# Pseudomonas aeruginosa Guanylate kinase (gmk) [Q9HTM2]

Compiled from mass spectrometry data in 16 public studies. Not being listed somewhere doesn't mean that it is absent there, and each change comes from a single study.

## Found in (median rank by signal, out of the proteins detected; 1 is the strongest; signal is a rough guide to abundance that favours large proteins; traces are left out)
  cultured cells (Pseudomonas aeruginosa with Pseudomonas phage WCHPA-P1)	rank 1100 of 3400 (1 study)
  cultured cells (Pseudomonas aeruginosa with Pseudomonas phage phiKZ)	rank 1000 of 3000 (2 studies, 870 to 1200)
  cultured cells	rank 1100 of 2800 (13 studies, middle half 980 to 1200)
  intracellular in epithelial cells (Pseudomonas aeruginosa with Homo sapiens)	rank 1300 of 4200 (1 study)

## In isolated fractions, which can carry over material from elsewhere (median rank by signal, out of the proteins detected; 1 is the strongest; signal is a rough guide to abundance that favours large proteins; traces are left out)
  cultured cells, soluble fraction	rank 530 of 2200 (1 study)

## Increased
  oxaborole-resistant mutant 10 vs wild type — Pseudomonas aeruginosa cultured in LB medium to early stationary phase — 1.7x (n=4)
  oxaborole-resistant mutant 11 vs wild type — Pseudomonas aeruginosa cultured in LB medium to early stationary phase — 1.9x (n=4)
  nutrient-replete growth vs 48 h nitrogen starvation — Pseudomonas aeruginosa UCBPP-PA14 cells in MOPS minimal medium — 2x (n=4)